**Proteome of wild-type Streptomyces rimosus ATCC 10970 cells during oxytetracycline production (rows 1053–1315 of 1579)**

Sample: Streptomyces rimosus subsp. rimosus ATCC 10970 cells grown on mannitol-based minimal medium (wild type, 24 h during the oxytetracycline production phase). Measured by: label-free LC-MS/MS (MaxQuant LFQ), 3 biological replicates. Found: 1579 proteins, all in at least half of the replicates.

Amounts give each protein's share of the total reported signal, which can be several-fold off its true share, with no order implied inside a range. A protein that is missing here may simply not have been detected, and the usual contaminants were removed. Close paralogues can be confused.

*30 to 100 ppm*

| gene or accession | description |
| --- | --- |
| SRIMR7_00835 | D-alanyl-D-alanine carboxypeptidase precursor |
| SRIMR7_00940 | zeta-carotene-forming phytoene desaturase |
| SRIMR7_01120 | Alkanesulfonate monooxygenase |
| SRIMR7_01255 | MarR family protein |
| SRIMR7_02025 | S-adenosyl methyltransferase |
| SRIMR7_04650 | Putative O-methyltransferase |
| SRIMR7_04870 | Beta-ketoacyl synthase N-terminal domain-containing protein |
| SRIMR7_04875 | 3-oxoacyl-[acyl-carrier-protein] synthase 2 |
| SRIMR7_04880 | Cytochrome P450 107B1 |
| SRIMR7_04960 | Quinone oxidoreductase 1 |
| SRIMR7_04990 | (+)-T-muurolol synthase |
| SRIMR7_05000 | Haloacetate dehalogenase H-1 |
| SRIMR7_05095 | Endonuclease |
| SRIMR7_05230 | UvrABC system protein A |
| SRIMR7_05435 | Calcineurin-like phosphoesterase |
| SRIMR7_05440 | Phosphoserine phosphatase RsbP |
| SRIMR7_05515 | Amidohydrolase |
| SRIMR7_05570 | DUF309 domain-containing protein |
| SRIMR7_05630 | Putative oxidoreductase YteT precursor |
| SRIMR7_05720 | putative L-ascorbate-6-phosphate lactonase UlaG |
| SRIMR7_05815 | All-trans-phytoene synthase |
| SRIMR7_05820 | Teichoic acids export ATP-binding protein TagH |
| SRIMR7_05850 | Bifunctional IPC transferase and DIPP synthase |
| SRIMR7_05940 | Integral membrane bound transporter domain-containing protein |
| SRIMR7_05980 | Sphingomyelinase C precursor |
| SRIMR7_06025 | Putative acyltransferase |
| SRIMR7_06060 | Putative trans-acting enoyl reductase |
| SRIMR7_06315 | Transcriptional regulatory protein AfsQ1 |
| SRIMR7_06395 | putative GTPase |
| SRIMR7_06450 | 8-demethylnovobiocic acid synthase |
| SRIMR7_06455 | Betaine aldehyde dehydrogenase |
| SRIMR7_06465 | Glyoxalase-like domain protein |
| SRIMR7_06845 | DUF1266 domain-containing protein |
| SRIMR7_06950 | Dibenzothiophene desulfurization enzyme C |
| SRIMR7_06980 | Aspartate aminotransferase |
| SRIMR7_07105 | 4-phosphopantetheinyl transferase sfp |
| SRIMR7_07150 | D-aminopeptidase |
| SRIMR7_07315 | O-acetyl-ADP-ribose deacetylase |
| SRIMR7_07375 | Hydrogen cyanide synthase subunit HcnC precursor |
| SRIMR7_07680 | Glucokinase |
| SRIMR7_07865 | Thiamine-binding protein domain-containing protein |
| SRIMR7_08310 | Phosphoadenosine phosphosulfate reductase |
| SRIMR7_08440 | D-inositol 3-phosphate glycosyltransferase |
| SRIMR7_08520 | Glycogen debranching enzyme |
| SRIMR7_08550 | DUF3558 domain-containing protein |
| SRIMR7_08650 | peptidyl-tRNA hydrolase |
| SRIMR7_08750 | Ribonuclease D |
| SRIMR7_09425 | von Willebrand factor type A domain protein |
| SRIMR7_09440 | Isochorismatase |
| SRIMR7_09820 | Trk system potassium uptake protein TrkA |
| SRIMR7_09845 | Sensor protein KdpD |
| SRIMR7_09930 | Inositol-1-monophosphatase |
| SRIMR7_09950 | Uncharacterized protein |
| SRIMR7_09955 | DUF3071 domain-containing protein |
| SRIMR7_10270 | Aromatic ring-opening dioxygenase LigB |
| SRIMR7_10450 | Ribosomal protein S12 methylthiotransferase RimO |
| SRIMR7_10475 | Phosphoserine phosphatase RsbU |
| SRIMR7_10575 | Uncharacterized protein |
| SRIMR7_10770 | 1-deoxy-D-xylulose 5-phosphate reductoisomerase |
| SRIMR7_11075 | Signal peptidase I |
| SRIMR7_11115 | SprT-like domain-containing protein |
| SRIMR7_11225 | Uncharacterized protein |
| SRIMR7_11325 | D-alanine--D-alanine ligase |
| SRIMR7_11330 | Glycerol-3-phosphate dehydrogenase |
| SRIMR7_11335 | 1-acyl-sn-glycerol-3-phosphate acyltransferase |
| SRIMR7_11475 | sensory histidine kinase CreC |
| SRIMR7_11480 | Roadblock/LC7 domain protein |
| SRIMR7_11490 | ATP-binding protein |
| SRIMR7_11550 | 2-isopropylmalate synthase |
| SRIMR7_11595 | Putative restriction endonuclease domain-containing protein |
| SRIMR7_11655 | Glyoxylate/hydroxypyruvate reductase A |
| SRIMR7_11740 | DUF4235 domain-containing protein |
| SRIMR7_11795 | L-glyceraldehyde 3-phosphate reductase |
| SRIMR7_11820 | Fluoroacetate dehalogenase |
| SRIMR7_11915 | Aminomethyltransferase |
| SRIMR7_12380 | Thiamine-binding protein domain-containing protein |
| SRIMR7_12390 | AIM24 family protein |
| SRIMR7_12395 | AIM24 family protein |
| SRIMR7_12430 | putative GTPase |
| SRIMR7_12445 | Large Ala/Glu-rich protein |
| SRIMR7_12490 | hypothetical protein |
| SRIMR7_12605 | Serine hydroxymethyltransferase |
| SRIMR7_12625 | Peptide chain release factor 1 |
| SRIMR7_12645 | Homoserine kinase |
| SRIMR7_12875 | Vitamin D(3) 25-hydroxylase |
| SRIMR7_12880 | MarR family protein |
| SRIMR7_13080 | Chemotaxis protein methyltransferase |
| SRIMR7_13240 | Zn-finger in ubiquitin-hydrolases and other protein |
| SRIMR7_13510 | NAD dependent epimerase/dehydratase family protein |
| SRIMR7_13550 | putative protein kinase UbiB |
| SRIMR7_13750 | Uncharacterized protein |
| SRIMR7_13770 | Flagellum site-determining protein YlxH |
| SRIMR7_13780 | Sec-independent protein translocase protein TatB |
| SRIMR7_13910 | 1D-myo-inositol 2-acetamido-2-deoxy-alpha-D-glucopyranoside deacetylase |
| SRIMR7_13920 | Prolyl tripeptidyl peptidase precursor |
| SRIMR7_14015 | Glutathione transport system permease protein GsiD |
| SRIMR7_14060 | Stage II sporulation protein E (SpoIIE) |
| SRIMR7_14600 | Peptide methionine sulfoxide reductase MsrA |
| SRIMR7_14755 | HTH-type transcriptional repressor KstR2 |
| SRIMR7_15280 | Transcriptional regulatory protein LiaR |
| SRIMR7_15415 | RDD family protein |
| SRIMR7_15435 | Integral membrane protein |
| SRIMR7_15750 | Formyltetrahydrofolate deformylase |
| SRIMR7_16025 | Molecular chaperone Hsp90 |
| SRIMR7_16355 | Cysteine--tRNA ligase |
| SRIMR7_16390 | Signal-transduction histidine kinase senX3 |
| SRIMR7_16440 | General stress protein 69 |
| SRIMR7_16515 | Glyoxalase-like domain protein |
| SRIMR7_16550 | Response regulator MprA |
| SRIMR7_16600 | DUF2993 domain-containing protein |
| SRIMR7_16820 | Copper-sensing transcriptional repressor CsoR |
| SRIMR7_16995 | Dihydroxy-acid dehydratase |
| SRIMR7_17260 | Glycine betaine/carnitine/choline transport ATP-binding protein OpuCA |
| SRIMR7_17275 | putative dihydroneopterin aldolase |
| SRIMR7_17295 | Putative esterase |
| SRIMR7_17515 | Enamine/imine deaminase |
| SRIMR7_17670 | Small secreted protein |
| SRIMR7_17835 | Arsenical pump-driving ATPase |
| SRIMR7_17840 | Arsenical pump-driving ATPase |
| SRIMR7_18010 | anaerobic benzoate catabolism transcriptional regulator |
| SRIMR7_18035 | Transcriptional regulatory protein DevR (DosR) |
| SRIMR7_18220 | Alanine--tRNA ligase |
| SRIMR7_18445 | Sec-independent protein translocase protein TatA |
| SRIMR7_19145 | Prephenate dehydratase |
| SRIMR7_19330 | Hypoxia sensor histidine kinase response regulator DosT |
| SRIMR7_19690 | Ribosomal RNA small subunit methyltransferase G |
| SRIMR7_19700 | Membrane protein insertase YidC |
| SRIMR7_19780 | DNA-binding protein |
| SRIMR7_20015 | Molybdopterin molybdenumtransferase |
| SRIMR7_20045 | Serine/threonine-protein kinase PknB |
| SRIMR7_20185 | Thiol-disulfide oxidoreductase YkuV |
| SRIMR7_20300 | von Willebrand factor type A domain protein |
| SRIMR7_20330 | Putative DNA ligase-like protein |
| SRIMR7_20400 | Precorrin-8X methylmutase |
| SRIMR7_20465 | Sensor histidine kinase DesK |
| SRIMR7_20560 | D-alanyl-D-alanine carboxypeptidase precursor |
| SRIMR7_20665 | Deoxycytidine triphosphate deaminase |
| SRIMR7_20700 | succinate dehydrogenase/fumarate reductase iron-sulfur subunit |
| SRIMR7_20780 | Carbon monoxide dehydrogenase subunit G (CoxG) |
| SRIMR7_20785 | Aldose 1-epimerase |
| SRIMR7_20865 | ATPase AAA-type core domain-containing protein |
| SRIMR7_21105 | DUF3073 domain-containing protein |
| SRIMR7_21570 | Alpha,alpha-trehalose phosphorylase |
| SRIMR7_21605 | DUF3558 domain-containing protein |
| SRIMR7_21695 | Lipoprotein |
| SRIMR7_21700 | Thiol:disulfide interchange protein CycY precursor |
| SRIMR7_21790 | HTH-type transcriptional regulator LrpC |
| SRIMR7_21925 | NADH-quinone oxidoreductase subunit 6 |
| SRIMR7_21955 | NADH-quinone oxidoreductase subunit 8 |
| SRIMR7_21985 | NADH-quinone oxidoreductase subunit N |
| SRIMR7_22060 | Transcriptional regulatory protein DegU |
| SRIMR7_22100 | NADH-quinone oxidoreductase subunit C 1 |
| SRIMR7_22385 | 30S ribosomal protein S14 type Z |
| SRIMR7_22535 | tRNA threonylcarbamoyladenosine biosynthesis protein TsaE |
| SRIMR7_22640 | 3-oxoacyl-[acyl-carrier-protein] reductase FabG |
| SRIMR7_22805 | Pyridoxine/pyridoxamine 5-phosphate oxidase |
| SRIMR7_23100 | putative monoacyl phosphatidylinositol tetramannoside-binding protein LpqW precursor |
| SRIMR7_23130 | Helix-turn-helix domain protein |
| SRIMR7_23200 | 2,5-dichloro-2,5-cyclohexadiene-1,4-diol dehydrogenase |
| SRIMR7_23430 | putative HTH-type transcriptional regulator YegW |
| SRIMR7_23795 | Transposase IS701-like DDE domain-containing protein |
| SRIMR7_24350 | putative deoxyribonuclease YcfH |
| SRIMR7_24375 | putative ABC transporter ATP-binding protein |
| SRIMR7_24535 | Transcription-repair-coupling factor |
| SRIMR7_24615 | DUF501 domain-containing protein |
| SRIMR7_24620 | Guanosine-5-triphosphate,3-diphosphate pyrophosphatase |
| SRIMR7_24820 | Urocanate hydratase |
| SRIMR7_24835 | Imidazolonepropionase |
| SRIMR7_25035 | D-glycero-alpha-D-manno-heptose 1-phosphate guanylyltransferase |
| SRIMR7_25045 | Coenzyme F420:L-glutamate ligase |
| SRIMR7_25315 | Class I SAM-dependent methyltransferase |
| SRIMR7_25340 | Serine/threonine-protein kinase PrkC |
| SRIMR7_25345 | Serine/threonine-protein kinase PrkC |
| SRIMR7_25715 | Sulfur carrier protein CysO |
| SRIMR7_25935 | Phosphonoacetaldehyde hydrolase |
| SRIMR7_25980 | Endoglucanase A precursor |
| SRIMR7_26085 | Arylmalonate decarboxylase |
| SRIMR7_26280 | Methylmalonyl-CoA carboxyltransferase 12S subunit |
| SRIMR7_26305 | Guanidinobutyrase |
| SRIMR7_26325 | Uncharacterized protein |
| SRIMR7_26345 | Deazaflavin-dependent nitroreductase |
| SRIMR7_26350 | putative NAD-dependent malic enzyme 2 |
| SRIMR7_26525 | Methylmalonate-semialdehyde dehydrogenase [acylating] |
| SRIMR7_26635 | Roadblock/LC7 domain protein |
| SRIMR7_26715 | FHA domain protein |
| SRIMR7_27060 | ATP-dependent Clp protease ATP-binding subunit ClpX |
| SRIMR7_27160 | DUF2344 domain-containing protein |
| SRIMR7_27240 | Phosphoglycerate mutase |
| SRIMR7_27360 | Long-chain-fatty-acid--CoA ligase FadD15 |
| SRIMR7_27590 | Zinc uptake regulation protein |
| SRIMR7_27605 | High-affinity zinc uptake system binding-protein ZnuA precursor |
| SRIMR7_27695 | putative ABC transporter-binding protein precursor |
| SRIMR7_27910 | Rhodocoxin reductase |
| SRIMR7_28165 | 2-(hydroxymethyl)glutarate dehydrogenase |
| SRIMR7_28300 | General stress protein 16U |
| SRIMR7_29745 | Copper resistance protein A precursor |
| SRIMR7_29775 | Glutamate-ammonia-ligase adenylyltransferase |
| SRIMR7_29955 | 4-carboxy-2-hydroxymuconate-6-semialdehyde dehydrogenase |
| SRIMR7_29970 | 8-demethylnovobiocic acid synthase |
| SRIMR7_30245 | Cysteine desulfurase |
| SRIMR7_30400 | 1-acyl-sn-glycerol-3-phosphate acyltransferase |
| SRIMR7_30410 | Transcriptional regulatory protein DegU |
| SRIMR7_30640 | Laccase domain protein YfiH |
| SRIMR7_30785 | Imidazoleglycerol-phosphate dehydratase |
| SRIMR7_30870 | phosphoribosyl-AMP cyclohydrolase |
| SRIMR7_30875 | Anthranilate synthase component 1 |
| SRIMR7_30915 | Prolipoprotein diacylglyceryl transferase |
| SRIMR7_31150 | Proofreading thioesterase EntH |
| SRIMR7_31155 | Formate dehydrogenase H |
| SRIMR7_31320 | mycothiol-dependent maleylpyruvate isomerase |
| SRIMR7_31410 | Sporulation transcription regulator WhiA |
| SRIMR7_31545 | NifU-like protein |
| SRIMR7_31550 | MIP18 family-like domain-containing protein |
| SRIMR7_31765 | Phytanoyl-CoA dioxygenase (PhyH) |
| SRIMR7_31915 | DUF6286 domain-containing protein |
| SRIMR7_31920 | Alkaline shock response membrane anchor protein AmaP |
| SRIMR7_32020 | protease TldD |
| SRIMR7_32130 | NfeD-like C-terminal domain-containing protein |
| SRIMR7_32160 | 3-methyladenine DNA glycosylase |
| SRIMR7_32255 | Inorganic polyphosphate/ATP-NAD kinase |
| SRIMR7_32545 | Acyl-CoA dehydrogenase |
| SRIMR7_32700 | N(G),N(G)-dimethylarginine dimethylaminohydrolase |
| SRIMR7_32845 | Putative T7SS secretion signal domain-containing protein |
| SRIMR7_32890 | 6-aminohexanoate-cyclic-dimer hydrolase |
| SRIMR7_32990 | KsdD-like steroid dehydrogenase |
| SRIMR7_33180 | Uncharacterized protein |
| SRIMR7_33195 | F420-dependent glucose-6-phosphate dehydrogenase |
| SRIMR7_33210 | Phosphoserine phosphatase 1 |
| SRIMR7_33250 | PAC2 family protein |
| SRIMR7_33305 | Atrazine chlorohydrolase |
| SRIMR7_33330 | Oxygen-dependent choline dehydrogenase |
| SRIMR7_33335 | Aerobic glycerol-3-phosphate dehydrogenase |
| SRIMR7_33345 | putative glycerol uptake facilitator protein |
| SRIMR7_33365 | putative D,D-dipeptide-binding periplasmic protein DdpA precursor |
| SRIMR7_33520 | Glycine betaine transport system permease protein OpuAB |
| SRIMR7_33565 | Levodione reductase |
| SRIMR7_33595 | Aquaporin Z 2 |
| SRIMR7_33955 | putative acetyltransferase |
| SRIMR7_34010 | Putative TrmH family tRNA/rRNA methyltransferase |
| SRIMR7_34015 | DUF4440 domain-containing protein |
| SRIMR7_34105 | Sporulation and cell division protein |
| SRIMR7_34260 | putative peptidyl-prolyl cis-trans isomerase |
| SRIMR7_34265 | putative metallo-hydrolase |
| SRIMR7_34410 | orotidine 5-phosphate decarboxylase |
| SRIMR7_34475 | Ribosomal RNA small subunit methyltransferase B |
| SRIMR7_34945 | putative siderophore biosynthesis protein SbnA |
| SRIMR7_35075 | Antitoxin |
| SRIMR7_35105 | RNA polymerase factor sigma-70 |
| SRIMR7_35245 | Pectin degradation repressor protein KdgR |
| SRIMR7_35415 | Tropinesterase |
| SRIMR7_35885 | PRC-barrel domain protein |
| SRIMR7_36140 | Putative oxidoreductase YceM |
| SRIMR7_36265 | Soluble epoxide hydrolase |
| SRIMR7_36305 | RNA polymerase sigma factor SigF |
| SRIMR7_36915 | Phthiocerol/phenolphthiocerol synthesis polyketide synthase type I PpsE |
| SRIMR7_36970 | Phosphinothricin N-acetyltransferase |
| SRIMR7_37055 | Formate acetyltransferase |
| SRIMR7_37200 | LppX_LprAFG lipoprotein |
| SRIMR7_37690 | Alpha/beta hydrolase family protein |
| SRIMR7_37920 | transcriptional regulator BetI |
| SRIMR7_38025 | Phenylserine dehydratase |
| SRIMR7_38225 | maltose ABC transporter periplasmic protein |
| SRIMR7_41790 | 5-deoxynucleotidase YfbR |